== Lipid changes in mouse cerebral cortex between 3 and 16 weeks of age ==

Cerebral cortex from PBS-perfused male and female C57BL/6NCrl mice was compared between 3 weeks of age, around weaning, and 16 weeks, young adulthood. Lipids were measured by reversed-phase LC-MS in negative ion mode. Over this period the brain completes much of its myelination, and the diet switches from milk to chow.

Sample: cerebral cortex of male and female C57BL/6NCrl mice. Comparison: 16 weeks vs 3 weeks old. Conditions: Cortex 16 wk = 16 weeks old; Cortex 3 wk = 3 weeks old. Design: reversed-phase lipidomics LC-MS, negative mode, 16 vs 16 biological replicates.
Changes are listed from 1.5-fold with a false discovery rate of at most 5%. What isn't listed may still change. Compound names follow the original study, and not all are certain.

Of 345 compounds tested, 24 were higher and 40 lower in “Cortex 16 wk” than in “Cortex 3 wk”.

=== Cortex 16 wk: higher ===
Name	Fold	Same direction in
PI 18:0_20:1	12×	12/16
SM 41:2	9.6×	16/16
PA 18:1_18:1	9.1×	13/16
PE O-37:3 or PE P-37:2	8.6×	15/16
PE 23:0_18:1	6.8×	13/16
PI 16:0_20:1	3.8×	15/16
SM 37:1;O2	3.6×	16/16
PE O-38:3 or PE P-38:2	2.5×	15/16
PE O-37:2 or PE P-37:1	2.2×	15/16
PE O-35:2 or PE P-35:1	2.2×	15/16
PE O-39:5 or PE P-39:4	2.1×	16/16
PE O-36:3 or PE P-36:2	2×	15/16
PE O-17:0_22:6	1.9×	16/16
PE O-37:5 or PE P-37:4	1.8×	15/16
PE O-40:6 or PE P-40:5	1.8×	16/16
PS 41:6	1.7×	16/16
PS 18:0_18:1	1.7×	14/16
PE 20:0_22:6	1.7×	16/16
PE O-39:7 or PE P-39:6	1.7×	16/16
SM 42:2;O2	1.6×	16/16
PG 20:4_20:4	1.6×	15/16
PE P-36:1 or PE O-36:2	1.6×	14/16
GM3 36:1;O2	1.5×	14/16
FA 23:0	1.5×	15/16

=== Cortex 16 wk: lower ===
Metabolite	Fold	Same direction in
PI 14:0_14:0	140×	16/16
PI 16:0_18:2	48×	15/16
PI 16:0_16:1	16×	16/16
PE 18:0_20:0	15×	16/16
PE O-18:0_22:0	14×	16/16
PI 14:0_18:2	8.3×	16/16
PI 14:0_16:0	8.2×	16/16
PE O-40:1 or PE P-40:0	6.4×	16/16
PE O-32:3 or PE P-32:2	6×	16/16
PC O-36:2	5.2×	16/16
GlcCer 34:2;O2	5×	16/16
PE O-38:1 or PE P-38:0	4.4×	16/16
PI 34:3	3.9×	15/16
PE 18:0_24:5	3.6×	16/16
FA 28:0	3.5×	16/16
PE O-36:6 or PE P-36:5	3.2×	16/16
PE O-18:0_20:0	3.1×	16/16
LPE 22:5	3.1×	16/16
PE O-36:1 or PE P-36:0	3.1×	16/16
PI 18:0_22:5	2.9×	16/16
PE 20:4_22:4	2.7×	16/16
PS 22:5_22:6	2.3×	16/16
Cer 32:1;O2	2.3×	15/16
PS 18:0_22:5	2.2×	16/16
PE O-38:8 or PE P-38:7	2.2×	16/16
PE O-36:4 or PE P-36:3	2.2×	15/16
PE O-37:7 or PE P-37:6	2.1×	16/16
PE 22:6_24:6	2×	16/16
PE 18:0_24:4	2×	16/16
PC O-38:5	1.9×	16/16
LPE 20:4	1.9×	16/16
LPS 18:0	1.9×	16/16
PE O-16:0_20:0	1.8×	14/16
FA 24:5	1.8×	16/16
FA 24:0	1.8×	16/16
PE 18:0_22:5	1.7×	16/16
PE O-42:6 or PE P-42:5	1.6×	15/16
FA 22:5	1.6×	16/16
PI O-16:0_22:6	1.6×	16/16
PE O-34:3 or PE P-34:2	1.5×	16/16

The species that fall most steeply carry myristic (14:0), palmitoleic (16:1) or linoleic (18:2) chains, such as PI 14:0_14:0, PI 16:0_16:1 and PI 16:0_18:2; these chains are typical of milk fat and may reflect the suckling diet. Species that rise include 20:1-containing PI, very-long-chain sphingomyelins (SM 41:2, SM 42:2;O2) and several ether PE species, which fit maturing myelin.